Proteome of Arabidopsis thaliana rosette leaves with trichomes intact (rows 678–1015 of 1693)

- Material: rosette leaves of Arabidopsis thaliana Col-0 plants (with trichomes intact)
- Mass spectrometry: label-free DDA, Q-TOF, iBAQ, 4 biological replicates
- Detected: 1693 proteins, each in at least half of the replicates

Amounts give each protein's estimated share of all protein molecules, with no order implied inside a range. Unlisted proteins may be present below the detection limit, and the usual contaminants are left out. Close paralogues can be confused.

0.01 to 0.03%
Gene,Protein name
ABC1K7,"Protein ACTIVITY OF BC1 COMPLEX KINASE 7, chloroplastic"
ABCB28,ABC transporter B family member 28
ACO2,"Aconitate hydratase 2, mitochondrial"
ACR12,ACT domain-containing protein ACR12
ADF2,Actin-depolymerizing factor 2
ADH2,Alcohol dehydrogenase class-3
AILP1,Aluminum induced protein with YGL and LRDR motifs
AKR2A,Ankyrin repeat domain-containing protein 2A
ALAAT1,"Alanine aminotransferase 1, mitochondrial"
ALDH10A8,"Aminoaldehyde dehydrogenase ALDH10A8, chloroplastic"
ALDH5F1,"Succinate-semialdehyde dehydrogenase, mitochondrial"
AMC4,Metacaspase-4
AMI1,Amidase 1
AMY3,"Alpha-amylase 3, chloroplastic"
APE1,Acclimation of photosynthesis to environment
APM1,Aminopeptidase M1
APT1,"Adenine phosphoribosyltransferase 1, chloroplastic"
APX3,L-ascorbate peroxidase 3
ARGAH2,"Arginase 2, chloroplastic/mitochondrial"
ASP2,"Aspartate aminotransferase, cytoplasmic isozyme 1"
At1g11930,Pyridoxal phosphate homeostasis protein
At1g21440,At1g21440
At1g56050,Obg-like ATPase 1
At1g60750/At1g60730/At1g60710/…,Probable aldo-keto reductase 6
At1g65820,"Glutathione S-transferase 3, mitochondrial"
At1g72640,At1g72640
At1g75040,Pathogenesis-related protein 5
At1g78830,EP1-like glycoprotein 2
At2g17340,Damage-control phosphatase At2g17340
At2g20360,"NADH dehydrogenase [ubiquinone] 1 alpha subcomplex subunit 9, mitochondrial"
At2g25830,Probable transcriptional regulatory protein At2g25830
At2g30930,Expressed protein
At2g31390/At1g06030/At1g06020,Probable fructokinase-1
At2g35010,"Thioredoxin O1, mitochondrial"
At2g35040,AICARFT/IMPCHase bienzyme family protein
At2g35810,Ureidoglycolate hydrolase
At2g40290,Eukaryotic translation initiation factor 2 subunit alpha homolog
At2g42690,Phospholipase A1-IIdelta
At3g05900,Neurofilament protein-like protein
At3g59780,Rhodanese/Cell cycle control phosphatase superfamily protein
At4g02580,"NADH dehydrogenase [ubiquinone] flavoprotein 2, mitochondrial"
At4g09670,Uncharacterized oxidoreductase At4g09670
At4g13200,"Uncharacterized protein At4g13200, chloroplastic"
At4g15545,Uncharacterized protein At4g15545
At4g17830,Acetylornithine deacetylase
At4g18810,NAD(P)-binding Rossmann-fold superfamily protein
At4g28440,Uncharacterized protein At4g28440
At4g28740,LOW PSII ACCUMULATION-like protein
At5g02050,At5g02050
At5g05010,Coatomer subunit delta
At5g11420,BIIDXI-like protein At5g11420
At5g35170,"Adenylate kinase 5, chloroplastic"
At5g61510,Probable quinone oxidoreductase
BGLU44,Beta-glucosidase 44
BPA1,Binding partner of ACD11 1
BTR1,Protein BTR1
CAC2,"Biotin carboxylase, chloroplastic"
CAC3,"Acetyl-coenzyme A carboxylase carboxyl transferase subunit alpha, chloroplastic"
CAD9,Probable cinnamyl alcohol dehydrogenase 9
CAT2,Catalase-2
CBR2,NADH-cytochrome b5 reductase-like protein
CBSX3,"CBS domain-containing protein CBSX3, mitochondrial"
CCaP1,Cytosolic calcium-binding protein 1
CCD1,"Carotenoid 9,10(9',10')-cleavage dioxygenase 1"
CDC48A/CDC48E,Cell division control protein 48 homolog A
CGLD11,Expressed protein
CHLI1/CHLI2,"Magnesium-chelatase subunit ChlI-1, chloroplastic"
CHLM,"Magnesium protoporphyrin IX methyltransferase, chloroplastic"
CLPP3,"ATP-dependent Clp protease proteolytic subunit 3, chloroplastic"
CLPP4,"ATP-dependent Clp protease proteolytic subunit 4, chloroplastic"
CLPR1,"ATP-dependent Clp protease proteolytic subunit-related protein 1, chloroplastic"
CLPR3,"ATP-dependent Clp protease proteolytic subunit-related protein 3, chloroplastic"
COR15B,"Protein COLD-REGULATED 15B, chloroplastic"
COX2,Cytochrome c oxidase subunit 2
COX5B-1,"Cytochrome c oxidase subunit 5b-1, mitochondrial"
COX5B-2,"Cytochrome c oxidase subunit 5b-2, mitochondrial"
COX6A,"Cytochrome c oxidase subunit 6a, mitochondrial"
CP31B,"RNA-binding protein CP31B, chloroplastic"
CP33C,At4g09040
CPX1,"Coproporphyrinogen-III oxidase 1, chloroplastic"
CRD1,"Magnesium-protoporphyrin IX monomethyl ester [oxidative] cyclase, chloroplastic"
CRRSP38,Cysteine-rich repeat secretory protein 38
CYSD2,Bifunctional L-3-cyanoalanine synthase/cysteine synthase D2
CYT1,Mannose-1-phosphate guanylyltransferase 1
DEGP2,"Protease Do-like 2, chloroplastic"
DHQS,"3-dehydroquinate synthase, chloroplastic"
DL4070W,Uncharacterized protein
DPE2,4-alpha-glucanotransferase DPE2
DVR,"Divinyl chlorophyllide a 8-vinyl-reductase, chloroplastic"
DXR,"1-deoxy-D-xylulose 5-phosphate reductoisomerase, chloroplastic"
EBP1,ERBB-3 BINDING PROTEIN 1
ELF5A-2,Eukaryotic translation initiation factor 5A-2
EMB2360,"Glutathione reductase, chloroplastic"
ERD15,Protein EARLY RESPONSIVE TO DEHYDRATION 15
ERD7,"Protein EARLY-RESPONSIVE TO DEHYDRATION 7, chloroplastic"
F22O6_120,At3g52500
FBA3,"Fructose-bisphosphate aldolase 3, chloroplastic"
FER4,"Ferritin-4, chloroplastic"
FKBP18,"Peptidyl-prolyl cis-trans isomerase FKBP18, chloroplastic"
FKBP19,"Peptidyl-prolyl cis-trans isomerase FKBP19, chloroplastic"
FNRL,F9L1.8 protein
FTSH1,"ATP-dependent zinc metalloprotease FTSH 1, chloroplastic"
FTSZ1,"Cell division protein FtsZ homolog 1, chloroplastic"
FTSZ2-1,"Cell division protein FtsZ homolog 2-1, chloroplastic"
FUM1,"Fumarate hydratase 1, mitochondrial"
G6PD5,"Glucose-6-phosphate 1-dehydrogenase 5, cytoplasmic"
GLDP2,"Glycine dehydrogenase (decarboxylating) 2, mitochondrial"
GLN1-3,Glutamine synthetase cytosolic isozyme 1-3
GLX2-2,Hydroxyacylglutathione hydrolase cytoplasmic
GLYR2,"Glyoxylate/succinic semialdehyde reductase 2, chloroplastic"
GRF3,14-3-3-like protein GF14 psi
GRF4,14-3-3-like protein GF14 phi
GRF7,14-3-3-like protein GF14 nu
GRXS17,Monothiol glutaredoxin-S17
GSA2,"Glutamate-1-semialdehyde 2,1-aminomutase 2, chloroplastic"
GSTF7,Glutathione S-transferase F7
GSTZ1,Glutathione S-transferase Z1
GWD3,"Phosphoglucan, water dikinase, chloroplastic"
HACL,2-hydroxyacyl-CoA lyase
HCF164,"Thioredoxin-like protein HCF164, chloroplastic"
HEMB1,"Delta-aminolevulinic acid dehydratase 1, chloroplastic"
HEMC,"Porphobilinogen deaminase, chloroplastic"
HEXO1,Beta-hexosaminidase 1
HIR2,Hypersensitive-induced response protein 2
HSP70-10,"Heat shock 70 kDa protein 10, mitochondrial"
HSP90-5,"Heat shock protein 90-5, chloroplastic"
HXK2,Hexokinase-2
IIL1,"3-isopropylmalate dehydratase large subunit, chloroplastic"
IMDH1,"3-isopropylmalate dehydrogenase 1, chloroplastic"
IPP1,"Isopentenyl-diphosphate Delta-isomerase I, chloroplastic"
JAL5,Jacalin-related lectin 5
KAB1,Probable voltage-gated potassium channel subunit beta
KAT5,"3-ketoacyl-CoA thiolase 5, peroxisomal"
KDSB,"3-deoxy-manno-octulosonate cytidylyltransferase, mitochondrial"
KETCH1,ARM repeat superfamily protein
LAP2,"Leucine aminopeptidase 2, chloroplastic"
LECRK41,L-type lectin-domain containing receptor kinase IV.1
LHCB4.3,"Chlorophyll a-b binding protein CP29.3, chloroplastic"
LIL3.1,"Light-harvesting complex-like protein 3 isotype 1, chloroplastic"
LPA1,"Protein LOW PSII ACCUMULATION 1, chloroplastic"
MBD10,Methyl-CpG-binding domain-containing protein 10
MBP1,Myrosinase-binding protein 1
MED24.18,Thioredoxin family protein
METK3,S-adenosylmethionine synthase 3
MFP1,MAR-binding filament-like protein 1
MSBP1,Membrane steroid-binding protein 1
MTG13.11,Low-density receptor-like protein
MTHFR1,Methylenetetrahydrofolate reductase (NADH) 1
ND1,NADH-ubiquinone oxidoreductase chain 1
ndhH,"NAD(P)H-quinone oxidoreductase subunit H, chloroplastic"
ndhM,"NAD(P)H-quinone oxidoreductase subunit M, chloroplastic"
NFYC9/NFYC3/NFYC1/…,Nuclear transcription factor Y subunit C-9
OEP163,"Outer envelope pore protein 16-3, chloroplastic/mitochondrial"
OEP37,"Outer envelope pore protein 37, chloroplastic"
OMT1,Flavone 3'-O-methyltransferase 1
ORP3C,Oxysterol-binding protein-related protein 3C
OST48,Dolichyl-diphosphooligosaccharide--protein glycosyltransferase 48 kDa subunit
PAC1,Proteasome subunit alpha type-4-A
PAE7,Pectin acetylesterase 7
PAP26,Bifunctional purple acid phosphatase 26
PAP9,"Probable plastid-lipid-associated protein 9, chloroplastic"
PAT1,"Anthranilate phosphoribosyltransferase, chloroplastic"
PATL3,Patellin-3
PDIL1-2,Protein disulfide isomerase-like 1-2
PDS,"15-cis-phytoene desaturase, chloroplastic/chromoplastic"
PDX13,Pyridoxal 5'-phosphate synthase subunit PDX1.3
PED1,"3-ketoacyl-CoA thiolase 2, peroxisomal"
PFD5,Prefoldin subunit 5
PGD1,"6-phosphogluconate dehydrogenase, decarboxylating 1, chloroplastic"
PGD3,"6-phosphogluconate dehydrogenase, decarboxylating 3, chloroplastic"
PGI1,"Glucose-6-phosphate isomerase 1, chloroplastic"
PHB2,"Prohibitin-2, mitochondrial"
PHOS32,Universal stress protein PHOS32
PIP1-3,Aquaporin PIP1-3
PIP1-5,Probable aquaporin PIP1-5
PIP2-6,Probable aquaporin PIP2-6
PK,Pyridoxal kinase
PLAT2,PLAT domain-containing protein 2
PMD2,Peroxisomal and mitochondrial division factor 2
PMM,Phosphomannomutase
PNSL1,"Photosynthetic NDH subunit of lumenal location 1, chloroplastic"
PPC3-1.2,Probable protein phosphatase 2C 20
PPDK,"Pyruvate, phosphate dikinase 1, chloroplastic"
PRF1,Profilin-1
PSB27-1,"Photosystem II repair protein PSB27-H1, chloroplastic"
PXG3,Probable peroxygenase 3
RAT5/At4g27230/At1g51060/…,Histone H2A.6
RGGC,RGG repeats nuclear RNA binding protein C
RPL10AB,Large ribosomal subunit protein uL1y
RPL31B/RPL31A/RPL31C,Large ribosomal subunit protein eL31y
RPL5,Large ribosomal subunit protein uL5c
RPL5A,Large ribosomal subunit protein uL18z
RPL8A/RPL8C,Large ribosomal subunit protein uL2z
RPN12A,26S proteasome non-ATPase regulatory subunit 8 homolog A
RPN7,26S proteasome non-ATPase regulatory subunit 6 homolog
rps5,Small ribosomal subunit protein uS5c
RPT3,26S proteasome regulatory subunit 6B homolog
SAL1,"3'(2'),5'-bisphosphate nucleotidase 1"
SBP2,Selenium-binding protein 2
SDR1,(+)-neomenthol dehydrogenase
SDRA,Short-chain dehydrogenase/reductase SDRA
SEC31B,Protein transport protein SEC31 homolog B
SEC61G2/SEC61G1,Protein transport protein Sec61 subunit gamma-2
SKS5,AT1G76160 protein
SOUL-1,SOUL heme-binding family protein
SPDSYN2,Spermidine synthase 2
STR1,"Thiosulfate/3-mercaptopyruvate sulfurtransferase 1, mitochondrial"
STR11,"Rhodanese-like domain-containing protein 11, chloroplastic"
STR9,"Rhodanese-like domain-containing protein 9, chloroplastic"
SUMO2,Small ubiquitin-related modifier 2
SYP22,Syntaxin-22
SYT1,Synaptotagmin-1
TGD2,"Protein TRIGALACTOSYLDIACYLGLYCEROL 2, chloroplastic"
TIC55,"Protein TIC 55, chloroplastic"
TIC62,"Protein TIC 62, chloroplastic"
TLL1,Triacylglycerol lipase-like 1
TOM9-2,Mitochondrial import receptor subunit TOM9-2
TPP2,Tripeptidyl-peptidase 2
TRA2,Aldolase-type TIM barrel family protein
UGT75C1,UDP-glycosyltransferase 75C1
UGT88A1,UDP-glycosyltransferase 88A1
UP3,Stress-response A/B barrel domain-containing protein UP3
UVR8,Ultraviolet-B receptor UVR8
VAMP711,Vesicle-associated membrane protein 711
VEP1,"3-oxo-Delta(4,5)-steroid 5-beta-reductase"
WPP2,WPP domain-containing protein 2
XTH24,Xyloglucan endotransglucosylase/hydrolase protein 24

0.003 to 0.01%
Gene,Protein
accD,"Acetyl-coenzyme A carboxylase carboxyl transferase subunit beta, chloroplastic"
ACLA-3,ATP-citrate synthase alpha chain protein 3
ADK2,Adenylate kinase 3
AIG2LD,AIG2-like protein D
APP1,Aminopeptidase P1
ASPG1,Protein ASPARTIC PROTEASE IN GUARD CELL 1
At1g07440,Tropinone reductase homolog At1g07440
At1g22280,Probable protein phosphatase 2C 9
At1g29880,"Glycine--tRNA ligase, mitochondrial 1"
At1g33810,Zinc finger/BTB domain protein
At1g66430,"Probable fructokinase-6, chloroplastic"
At1g73230,Nascent polypeptide-associated complex subunit beta
At2g43180,Phosphoenolpyruvate carboxylase family protein
At3g12800,"Peroxisomal 2,4-dienoyl-CoA reductase [(3E)-enoyl-CoA-producing]"
At3g58140,"Phenylalanine--tRNA ligase, chloroplastic/mitochondrial"
At3g62110,AT3g62110
At4g13360,"3-hydroxyisobutyryl-CoA hydrolase-like protein 3, mitochondrial"
At4g18440,Adenylosuccinate lyase
At4g24830,"Argininosuccinate synthase, chloroplastic"
At4g25900,glucose-6-phosphate 1-epimerase
At4g32940,Vacuolar-processing enzyme gamma-isozyme
At5g39410,Probable mitochondrial saccharopine dehydrogenase-like oxidoreductase At5g39410
At5g42850,Thioredoxin-like protein Clot
ATHA2-1,F17A17.37 protein
BCAT4,Methionine aminotransferase BCAT4
BGAL8,Beta-galactosidase 8
BGLU18,Beta-D-glucopyranosyl abscisate beta-glucosidase
BLP1,Is a member of the PF|00364 Biotin-requiring enzymes family
BLP3,AT3g56130/F18O21_90
BSK1,Serine/threonine-protein kinase BSK1
CCT7,T-complex protein 1 subunit eta
CHI1,Chalcone--flavanone isomerase 1
CHL,Chloroplastic lipocalin
CHLG,"Chlorophyll synthase, chloroplastic"
CIB22,NADH dehydrogenase [ubiquinone] 1 beta subcomplex subunit 9
CPK3,Calcium-dependent protein kinase 3
CPN60,"Chaperonin CPN60, mitochondrial"
CuAOalpha2,"Amine oxidase [copper-containing] alpha 2, peroxisomal"
CURT1D,"Protein CURVATURE THYLAKOID 1D, chloroplastic"
CXE12,Probable carboxylesterase 12
CYCLASE1/CYCLASE3,Cyclase-like protein 1
DAP,"LL-diaminopimelate aminotransferase, chloroplastic"
DCP5,Protein decapping 5
DRMH1,Dormancy-associated protein homolog 1
EIF4A1/TIF4A-3,Eukaryotic initiation factor 4A-1
EMB1467,"NADH dehydrogenase [ubiquinone] iron-sulfur protein 1, mitochondrial"
EMB3147,EMBRYO DEFECTIVE 3147
FBA6,"Fructose-bisphosphate aldolase 6, cytosolic"
GAMMACA1,"Gamma carbonic anhydrase 1, mitochondrial"
GDH1,Glutamate dehydrogenase 1
GLY3,"Persulfide dioxygenase ETHE1 homolog, mitochondrial"
GRXS15,"Monothiol glutaredoxin-S15, mitochondrial"
GSTU16,Glutathione S-transferase U16
HMGB1,High mobility group B protein 1
IAR4,"Pyruvate dehydrogenase E1 component subunit alpha-2, mitochondrial"
IPP2,"Isopentenyl-diphosphate Delta-isomerase II, chloroplastic"
IPS1/IPS2,Inositol-3-phosphate synthase isozyme 1
ISPD,"2-C-methyl-D-erythritol 4-phosphate cytidylyltransferase, chloroplastic"
LDIP,Voltage-dependent L-type calcium channel subunit
LDOX,Leucoanthocyanidin dioxygenase
LPD2,"Dihydrolipoyl dehydrogenase 2, mitochondrial"
LYM2,LysM domain-containing GPI-anchored protein 2
MES2,Methylesterase 2
MPA1,Puromycin-sensitive aminopeptidase
MPK4/MPK11/MPK12,Mitogen-activated protein kinase 4
MS2,5-methyltetrahydropteroyltriglutamate--homocysteine methyltransferase 2
MSBP2,Membrane steroid-binding protein 2
MTX1,Mitochondrial outer membrane import complex protein METAXIN
NAGK,"Acetylglutamate kinase, chloroplastic"
NAP1;1,Nucleosome assembly protein 1;1
NAP1;2,Nucleosome assembly protein 1;2
ndhK,"NAD(P)H-quinone oxidoreductase subunit K, chloroplastic"
NMT2,Phosphoethanolamine N-methyltransferase 2
OTC,"Ornithine transcarbamylase, chloroplastic"
OVA6,"Proline--tRNA ligase, chloroplastic/mitochondrial"
P4H5,Prolyl 4-hydroxylase 5
PAB,"Protein IN CHLOROPLAST ATPASE BIOGENESIS, chloroplastic"
PAF1/PAF2,Proteasome subunit alpha type-1-A
PBD2,Proteasome subunit beta type-2-B
PEX11D/PEX11E,Peroxisomal membrane protein 11D
PGD2,"6-phosphogluconate dehydrogenase, decarboxylating 2"
PGIC,"Glucose-6-phosphate isomerase, cytosolic"
PHOT2,Phototropin-2
PNSB2,"Photosynthetic NDH subunit of subcomplex B 2, chloroplastic"
PNSL3,"Photosynthetic NDH subunit of lumenal location 3, chloroplastic"
PORB/PORA,"Protochlorophyllide reductase B, chloroplastic"
PORC,"Protochlorophyllide reductase C, chloroplastic"
PPA2,Soluble inorganic pyrophosphatase 2
PPD2,"PsbP domain-containing protein 2, chloroplastic"
PPOX1,"Protoporphyrinogen oxidase 1, chloroplastic"
PYD1,"Dihydropyrimidine dehydrogenase (NADP(+)), chloroplastic"
PYD2,Dihydropyrimidinase
RABG3C/RABG3D,Ras-related protein RABG3c
RANBP1B,Ran-binding protein 1 homolog b
RD19C,Probable cysteine protease RD19C
RGP2,UDP-arabinopyranose mutase 2
RPL13AB,Large ribosomal subunit protein uL13y
SAR1A,Small COPII coat GTPase SAR1A
SBT1.7,Subtilisin-like protease SBT1.7
SHM3,"Serine hydroxymethyltransferase 3, chloroplastic"
SOX,Sulfite oxidase
SS1,"Starch synthase 1, chloroplastic/amyloplastic"
SUR1,S-alkyl-thiohydroximate lyase SUR1
SYP132,Syntaxin-132
TOM2AH1,Tetraspanin-20
TOM2AH2,Tetraspanin-18
TUBB6,Tubulin beta-6 chain
VPS32.1,Vacuolar protein sorting-associated protein 32 homolog 1
XYLA,Xylose isomerase
YCF54,"Protein YCF54, chloroplastic"
YchF1,Obg-like ATPase 1